**PPL, Periplakin, Bos taurus**

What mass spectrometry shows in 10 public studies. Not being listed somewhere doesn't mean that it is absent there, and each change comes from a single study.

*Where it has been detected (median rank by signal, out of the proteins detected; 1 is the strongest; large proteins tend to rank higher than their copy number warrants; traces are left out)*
rumen epithelium	#29 of 3000 (1 study)
MDBK cells	#40 of 3100 (1 study)
MDBK cells (Bos taurus with Caprine alphaherpesvirus 1)	#57 of 3100 (1 study)
endometrial epithelial cells	#290 of 1700 (1 study)
arcuate nucleus	#520 of 4300 (1 study)
anterior pituitary	#680 of 3800 (1 study)
kidney	#1600 of 5200 (1 study)
submandibular gland	#1900 of 3100 (1 study)

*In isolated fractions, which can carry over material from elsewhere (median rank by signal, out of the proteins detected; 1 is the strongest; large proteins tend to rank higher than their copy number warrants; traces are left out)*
lens cortex, soluble fraction	#200 of 710 (1 study)

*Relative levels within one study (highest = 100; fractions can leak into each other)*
oviduct decellularized extracellular matrix 100, endometrium decellularized extracellular matrix 57

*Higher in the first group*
primary bovine myoblast lines derived from skeletal muscle and expanded in culture | conventional differentiation medium vs undifferentiated myoblasts in myoblast medium | 9× (n=2)

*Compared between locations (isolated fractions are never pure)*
insoluble fraction of lens cortex fiber cells from bovine lenses | outer cortex region 1 vs outer cortex region 2 | 1.9× higher (n=4)
soluble fraction of lens cortex fiber cells from bovine lenses | outer cortex region 2 vs inner cortex | 9.4× higher (n=4)